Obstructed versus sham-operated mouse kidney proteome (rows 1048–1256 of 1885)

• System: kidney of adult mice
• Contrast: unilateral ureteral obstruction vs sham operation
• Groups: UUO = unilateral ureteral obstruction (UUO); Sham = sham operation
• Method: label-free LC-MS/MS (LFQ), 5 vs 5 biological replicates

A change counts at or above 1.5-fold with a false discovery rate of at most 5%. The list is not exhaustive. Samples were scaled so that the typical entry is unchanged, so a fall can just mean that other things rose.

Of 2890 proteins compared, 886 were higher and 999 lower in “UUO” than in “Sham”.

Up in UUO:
• Vat1 Synaptic vesicle membrane protein VAT-1 homolog: 2.9x, 5/5 agree
• Cttn Src substrate cortactin: 2.9x, 5/5 agree
• Mecp2 Methyl-CpG-binding protein 2: 2.9x, 5/5 agree
• Cfl1 Cofilin-1: 2.9x, 5/5 agree
• Rbmxl1 RNA binding motif protein, X-linked-like-1: 2.9x, 5/5 agree
• Abracl Costars family protein ABRACL: 2.9x, 5/5 agree
• Tra2b Transformer-2 protein homolog beta: 2.8x, 5/5 agree
• Srsf6 Serine/arginine-rich splicing factor 6: 2.8x, 5/5 agree
• Hnrnph2 Heterogeneous nuclear ribonucleoprotein H2: 2.8x, 5/5 agree
• Nagk N-acetyl-D-glucosamine kinase: 2.8x, 5/5 agree
• Ddx6 Probable ATP-dependent RNA helicase DDX6: 2.8x, 5/5 agree
• Ppp1r7 Protein phosphatase 1 regulatory subunit 7: 2.8x, 5/5 agree
• Sec24d SEC24 homolog D, COPII coat complex component: 2.8x, 4/5 agree
• Man2b1 Lysosomal alpha-mannosidase: 2.8x, 5/5 agree
• Ostf1 Osteoclast-stimulating factor 1: 2.8x, 5/5 agree
• Rcn2 Reticulocalbin-2: 2.8x, 5/5 agree
• Pitpna Phosphatidylinositol transfer protein alpha isoform: 2.8x, 5/5 agree
• Emp2 Epithelial membrane protein 2: 2.8x, 5/5 agree
• Myo1b Unconventional myosin-Ib: 2.8x, 5/5 agree
• Hnrnph3 Heterogeneous nuclear ribonucleoprotein H3: 2.8x, 5/5 agree
• Eml2 Echinoderm microtubule-associated protein-like 2: 2.8x, 5/5 agree
• Nid2 Nidogen-2: 2.7x, 5/5 agree
• Serpina1b Alpha-1-antitrypsin 1-2: 2.7x, 5/5 agree
• Qsox1 Sulfhydryl oxidase 1: 2.7x, 5/5 agree
• Agrn Agrin: 2.7x, 5/5 agree
• Atl3 Atlastin-3: 2.7x, 5/5 agree
• Serpinc1 Antithrombin-III: 2.7x, 5/5 agree
• Fam98b Protein FAM98B: 2.7x, 5/5 agree
• Tf Serotransferrin: 2.7x, 5/5 agree
• Txndc5 Thioredoxin domain-containing protein 5: 2.7x, 5/5 agree
• Gsn Gelsolin: 2.7x, 5/5 agree
• Gns N-acetylglucosamine-6-sulfatase: 2.7x, 5/5 agree
• Tinagl1 Tubulointerstitial nephritis antigen-like: 2.7x, 5/5 agree
• Kpnb1 Importin subunit beta-1: 2.7x, 5/5 agree
• Ctsz Cathepsin Z: 2.7x, 5/5 agree
• Nt5c 5'(3')-deoxyribonucleotidase, cytosolic type: 2.6x, 5/5 agree
• Egfr Epidermal growth factor receptor: 2.6x, 5/5 agree
• Ruvbl1 RuvB-like 1: 2.6x, 5/5 agree
• Cap1 Adenylyl cyclase-associated protein 1: 2.6x, 5/5 agree
• Eif3h Eukaryotic translation initiation factor 3 subunit H: 2.6x, 5/5 agree
• Ate1 Arginyl-tRNA--protein transferase 1: 2.6x, 4/4 agree
• Rae1 mRNA export factor: 2.6x, 5/5 agree
• Azgp1 Zinc-alpha-2-glycoprotein: 2.6x, 5/5 agree
• Pcyox1 Prenylcysteine oxidase 1: 2.6x, 5/5 agree
• Myo1e Unconventional myosin-Ie: 2.6x, 5/5 agree
• Snrpg Small nuclear ribonucleoprotein G: 2.6x, 5/5 agree
• Set Protein SET: 2.6x, 5/5 agree
• Tcerg1 Transcription elongation regulator 1: 2.6x, 5/5 agree
• Ilf2 Interleukin enhancer-binding factor 2: 2.6x, 5/5 agree
• Ak1 Adenylate kinase isoenzyme 1: 2.6x, 5/5 agree
• Hnrnpa0 Heterogeneous nuclear ribonucleoprotein A0: 2.6x, 5/5 agree
• Tln2 Talin-2: 2.5x, 5/5 agree
• Arpc5 Actin-related protein 2/3 complex subunit 5: 2.5x, 5/5 agree
• Anxa4 Annexin A4: 2.5x, 5/5 agree
• Ap2a1 AP-2 complex subunit alpha-1: 2.5x, 5/5 agree
• Chmp4b Charged multivesicular body protein 4b: 2.5x, 5/5 agree
• Psmb8 Proteasome subunit beta type-8: 2.5x, 5/5 agree
• H2az2/H2az1 Histone H2A.V: 2.5x, 5/5 agree
• U2surp U2 snRNP-associated SURP motif-containing protein: 2.5x, 5/5 agree
• Coro1c Coronin-1C: 2.5x, 5/5 agree
• Vcl Vinculin: 2.5x, 5/5 agree
• Ssb Lupus La protein homolog: 2.5x, 5/5 agree
• Ces1b Carboxylic ester hydrolase: 2.5x, 5/5 agree
• Alyref/Alyref2 THO complex subunit 4: 2.5x, 4/5 agree
• Col4a1 Collagen alpha-1(IV) chain: 2.5x, 5/5 agree
• Bag2 BAG family molecular chaperone regulator 2: 2.5x, 5/5 agree
• Prpf19 Pre-mRNA-processing factor 19: 2.5x, 5/5 agree
• H1-2 Histone H1.2: 2.5x, 5/5 agree
• Lpp Lipoma-preferred partner homolog: 2.5x, 5/5 agree
• Col4a2 Collagen alpha-2(IV) chain: 2.5x, 5/5 agree
• Eif4a3 Eukaryotic initiation factor 4A-III: 2.5x, 5/5 agree
• P06330 Ig heavy chain V region AC38 205.12: 2.4x, 5/5 agree
• Myl6 Myosin light polypeptide 6: 2.4x, 5/5 agree
• Mipep Mitochondrial intermediate peptidase: 2.4x, 5/5 agree
• Stim1 Stromal interaction molecule 1: 2.4x, 5/5 agree
• Npm1 Nucleophosmin: 2.4x, 5/5 agree
• Ywhah 14-3-3 protein eta: 2.4x, 5/5 agree
• Mapk1 Mitogen-activated protein kinase 1: 2.4x, 5/5 agree
• Tmod3 Tropomodulin-3: 2.4x, 5/5 agree
• Fras1 Extracellular matrix organizing protein FRAS1: 2.4x, 5/5 agree
• H2-Q10 H-2 class I histocompatibility antigen, Q10 alpha chain: 2.4x, 5/5 agree
• Ago2 Protein argonaute-2: 2.4x, 5/5 agree
• Ranbp2 E3 SUMO-protein ligase RanBP2: 2.4x, 5/5 agree
• Sf1 Splicing factor 1: 2.4x, 5/5 agree
• Pfn1 Profilin-1: 2.4x, 5/5 agree
• Rnpep Aminopeptidase B: 2.4x, 5/5 agree
• Tubb2b Tubulin beta-2B chain: 2.4x, 5/5 agree
• Arpc4 Actin-related protein 2/3 complex subunit 4: 2.4x, 5/5 agree
• Lmnb2 Lamin-B2: 2.4x, 5/5 agree
• Mapk14 Mitogen-activated protein kinase 14: 2.4x, 5/5 agree
• Lamb1 Laminin subunit beta-1: 2.4x, 5/5 agree
• Ppp2r2a Serine/threonine-protein phosphatase 2A 55 kDa regulatory subunit B alpha isoform: 2.4x, 4/5 agree
• Srsf5 Serine/arginine-rich splicing factor 5: 2.4x, 5/5 agree
• Esyt2 Extended synaptotagmin-2: 2.4x, 5/5 agree
• Srsf11 Serine and arginine-rich splicing factor 11: 2.3x, 5/5 agree
• Hdgfl3 Hepatoma-derived growth factor-related protein 3: 2.3x, 5/5 agree
• Khdrbs1 KH domain-containing, RNA-binding, signal transduction-associated protein 1: 2.3x, 5/5 agree
• Cd151 CD151 antigen: 2.3x, 5/5 agree
• Aars1 Alanine--tRNA ligase, cytoplasmic: 2.3x, 5/5 agree
• Cnn3 Calponin-3: 2.3x, 5/5 agree
• Ptpn23 Tyrosine-protein phosphatase non-receptor type 23: 2.3x, 4/5 agree
• Dnajb4 DnaJ homolog subfamily B member 4: 2.3x, 5/5 agree
• Apoh Beta-2-glycoprotein 1: 2.3x, 5/5 agree
• Nucb2 Nucleobindin-2: 2.3x, 5/5 agree

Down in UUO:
• Dlst Dihydrolipoyllysine-residue succinyltransferase component of 2-oxoglutarate dehydrogenase complex, mitochondrial: 4.2x, 5/5 agree
• Lypla1 Acyl-protein thioesterase 1: 4.2x, 5/5 agree
• Slc5a1 Sodium/glucose cotransporter 1: 4.2x, 4/4 agree
• Aqp1 Aquaporin-1: 4.2x, 5/5 agree
• Pgam2 Phosphoglycerate mutase 2: 4.2x, 5/5 agree
• Hyi Putative hydroxypyruvate isomerase: 4.2x, 5/5 agree
• Mix23 Protein MIX23: 4.2x, 5/5 agree
• Slc12a6 Solute carrier family 12 member 6: 4.2x, 4/4 agree
• Opa3 Optic atrophy 3 protein homolog: 4.2x, 4/4 agree
• Etfb Electron transfer flavoprotein subunit beta: 4.2x, 5/5 agree
• Gclc Glutamate--cysteine ligase catalytic subunit: 4.2x, 5/5 agree
• Uqcrh Cytochrome b-c1 complex subunit 6, mitochondrial: 4.2x, 5/5 agree
• Mthfd1 C-1-tetrahydrofolate synthase, cytoplasmic: 4.2x, 5/5 agree
• Ndufa10 NADH dehydrogenase [ubiquinone] 1 alpha subcomplex subunit 10, mitochondrial: 4.2x, 5/5 agree
• Tkfc Triokinase/FMN cyclase: 4.1x, 5/5 agree
• Taco1 Translational activator of cytochrome c oxidase 1: 4.1x, 2/2 agree
• Chchd6 MICOS complex subunit Mic25: 4.1x, 5/5 agree
• Msra Mitochondrial peptide methionine sulfoxide reductase: 4.1x, 5/5 agree
• Ndufc2 NADH dehydrogenase [ubiquinone] 1 subunit C2: 4.1x, 5/5 agree
• Adh1 Alcohol dehydrogenase 1: 4.1x, 5/5 agree
• Ptprk Receptor-type tyrosine-protein phosphatase kappa: 4x, 2/2 agree
• Amt Aminomethyltransferase, mitochondrial: 4x, 4/4 agree
• Ndufv1 NADH dehydrogenase [ubiquinone] flavoprotein 1, mitochondrial: 4x, 5/5 agree
• Hspe1 10 kDa heat shock protein, mitochondrial: 4x, 5/5 agree
• Ces1d Carboxylesterase 1D: 4x, 5/5 agree
• Ndufb5 NADH dehydrogenase [ubiquinone] 1 beta subcomplex subunit 5, mitochondrial: 4x, 5/5 agree
• Cox6a1 Cytochrome c oxidase subunit 6A1, mitochondrial: 4x, 5/5 agree
• Lonp1 Lon protease homolog, mitochondrial: 4x, 5/5 agree
• Dld Dihydrolipoyl dehydrogenase, mitochondrial: 4x, 5/5 agree
• Atp5po ATP synthase peripheral stalk subunit OSCP, mitochondrial: 4x, 5/5 agree
• Cox6c Cytochrome c oxidase subunit 6C: 4x, 5/5 agree
• Glod5 Glyoxalase domain-containing protein 5: 3.9x, 3/3 agree
• Eps8l2 Epidermal growth factor receptor kinase substrate 8-like protein 2: 3.9x, 5/5 agree
• Nnt NAD(P) transhydrogenase, mitochondrial: 3.9x, 5/5 agree
• Ndufs8 NADH dehydrogenase [ubiquinone] iron-sulfur protein 8, mitochondrial: 3.9x, 5/5 agree
• Cgnl1 Cingulin-like protein 1: 3.9x, 4/4 agree
• Uqcrfs1 Cytochrome b-c1 complex subunit Rieske, mitochondrial: 3.9x, 5/5 agree
• Cox6b1 Cytochrome c oxidase subunit 6B1: 3.9x, 5/5 agree
• Hsdl2 Hydroxysteroid dehydrogenase-like protein 2: 3.9x, 5/5 agree
• Gstt2 Glutathione S-transferase theta-2: 3.9x, 5/5 agree
• Ndufa2 NADH dehydrogenase [ubiquinone] 1 alpha subcomplex subunit 2: 3.9x, 5/5 agree
• Uqcrq Cytochrome b-c1 complex subunit 8: 3.9x, 5/5 agree
• Apeh Acylamino-acid-releasing enzyme: 3.9x, 5/5 agree
• Suclg1 Succinate--CoA ligase [ADP/GDP-forming] subunit alpha, mitochondrial: 3.9x, 5/5 agree
• Acp6 Lysophosphatidic acid phosphatase type 6: 3.9x, 5/5 agree
• Ndufb1 NADH dehydrogenase [ubiquinone] 1 beta subcomplex subunit 1: 3.9x, 5/5 agree
• Mrps7 Small ribosomal subunit protein uS7m: 3.9x, 2/2 agree
• Sdhd Succinate dehydrogenase [ubiquinone] cytochrome b small subunit, mitochondrial: 3.8x, 5/5 agree
• Galm Galactose mutarotase: 3.8x, 5/5 agree
• Ndufs3 NADH dehydrogenase [ubiquinone] iron-sulfur protein 3, mitochondrial: 3.8x, 5/5 agree
• Arl6ip1 ADP-ribosylation factor-like protein 6-interacting protein 1: 3.8x, 5/5 agree
• Epb41l5 Band 4.1-like protein 5: 3.8x, 5/5 agree
• Lars2 Probable leucine--tRNA ligase, mitochondrial: 3.8x, 2/2 agree
• Pdha1 Pyruvate dehydrogenase E1 component subunit alpha, somatic form, mitochondrial: 3.8x, 5/5 agree
• Glul Glutamine synthetase: 3.8x, 5/5 agree
• Ak2 Adenylate kinase 2, mitochondrial: 3.8x, 5/5 agree
• Ndufb10 NADH dehydrogenase [ubiquinone] 1 beta subcomplex subunit 10: 3.8x, 5/5 agree
• Cox4i1 Cytochrome c oxidase subunit 4 isoform 1, mitochondrial: 3.8x, 5/5 agree
• Atp6v1d V-type proton ATPase subunit D: 3.8x, 5/5 agree
• Eci1 Enoyl-CoA delta isomerase 1, mitochondrial: 3.8x, 5/5 agree
• Tha1 L-threonine aldolase: 3.8x, 5/5 agree
• Ugt1a7 UDP-glucuronosyltransferase 1A7: 3.8x, 5/5 agree
• Hspd1 60 kDa heat shock protein, mitochondrial: 3.8x, 5/5 agree
• Osbpl8 Oxysterol-binding protein-related protein 8: 3.8x, 5/5 agree
• Acot1 Acyl-coenzyme A thioesterase 1: 3.8x, 5/5 agree
• Ndufa9 NADH dehydrogenase [ubiquinone] 1 alpha subcomplex subunit 9, mitochondrial: 3.8x, 5/5 agree
• Mtatp8 ATP synthase F(0) complex subunit 8: 3.7x, 5/5 agree
• Ndufb11 NADH dehydrogenase [ubiquinone] 1 beta subcomplex subunit 11, mitochondrial: 3.7x, 3/3 agree
• Uqcrc1 Cytochrome b-c1 complex subunit 1, mitochondrial: 3.7x, 5/5 agree
• Ndufs2 NADH dehydrogenase [ubiquinone] iron-sulfur protein 2, mitochondrial: 3.7x, 5/5 agree
• Pcbd1 Pterin-4-alpha-carbinolamine dehydratase: 3.7x, 5/5 agree
• Ogdh 2-oxoglutarate dehydrogenase complex component E1: 3.7x, 5/5 agree
• Atp5mf ATP synthase F(0) complex subunit f, mitochondrial: 3.7x, 5/5 agree
• Apoo MICOS complex subunit Mic26: 3.7x, 5/5 agree
• Folh1 Glutamate carboxypeptidase 2: 3.7x, 4/4 agree
• Gphn Gephyrin: 3.7x, 5/5 agree
• Ndrg1 Protein NDRG1: 3.7x, 5/5 agree
• Etfdh Electron transfer flavoprotein-ubiquinone oxidoreductase, mitochondrial: 3.7x, 5/5 agree
• Idh2 Isocitrate dehydrogenase [NADP], mitochondrial: 3.7x, 5/5 agree
• Por NADPH--cytochrome P450 reductase: 3.7x, 5/5 agree
• Gpx4 Phospholipid hydroperoxide glutathione peroxidase GPX4: 3.7x, 5/5 agree
• Mtnd4 NADH-ubiquinone oxidoreductase chain 4: 3.7x, 4/4 agree
• Cox5a Cytochrome c oxidase subunit 5A, mitochondrial: 3.7x, 5/5 agree
• Ndufaf4 NADH dehydrogenase [ubiquinone] 1 alpha subcomplex assembly factor 4: 3.7x, 3/3 agree
• Atp5f1c ATP synthase F(1) complex subunit gamma, mitochondrial: 3.7x, 5/5 agree
• Gatd3 Glutamine amidotransferase-like class 1 domain-containing protein 3, mitochondrial: 3.6x, 5/5 agree
• Mtco1 Cytochrome c oxidase subunit 1: 3.6x, 5/5 agree
• Mt-Cyb Cytochrome b: 3.6x, 4/4 agree
• Ndufb3 NADH dehydrogenase [ubiquinone] 1 beta subcomplex subunit 3: 3.6x, 5/5 agree
• Atp5f1d ATP synthase F(1) complex subunit delta, mitochondrial: 3.6x, 5/5 agree
• Atp5pb ATP synthase peripheral stalk subunit b, mitochondrial: 3.6x, 5/5 agree
• Ndrg2 Protein NDRG2: 3.6x, 3/3 agree
• Decr1 2,4-dienoyl-CoA reductase [(3E)-enoyl-CoA-producing], mitochondrial: 3.6x, 5/5 agree
• Acadvl Very long-chain specific acyl-CoA dehydrogenase, mitochondrial: 3.6x, 5/5 agree
• Cyb5b Cytochrome b5 type B: 3.6x, 5/5 agree
• Lactb Serine beta-lactamase-like protein LACTB, mitochondrial: 3.6x, 5/5 agree
• Ndufa12 NADH dehydrogenase [ubiquinone] 1 alpha subcomplex subunit 12: 3.6x, 5/5 agree
• Gclm Glutamate--cysteine ligase regulatory subunit: 3.6x, 5/5 agree
• Dlat Dihydrolipoyllysine-residue acetyltransferase component of pyruvate dehydrogenase complex, mitochondrial: 3.5x, 5/5 agree
• Iba57 Iron-sulfur cluster assembly factor IBA57, mitochondrial: 3.5x, 4/4 agree
• Hspa9 Stress-70 protein, mitochondrial: 3.5x, 5/5 agree
• Maip1 m-AAA protease-interacting protein 1, mitochondrial: 3.5x, 5/5 agree
• Timm8a1 Mitochondrial import inner membrane translocase subunit Tim8 A: 3.5x, 2/2 agree
• Got2 Aspartate aminotransferase, mitochondrial: 3.5x, 5/5 agree
• Lyrm4 LYR motif-containing protein 4: 3.5x, 2/2 agree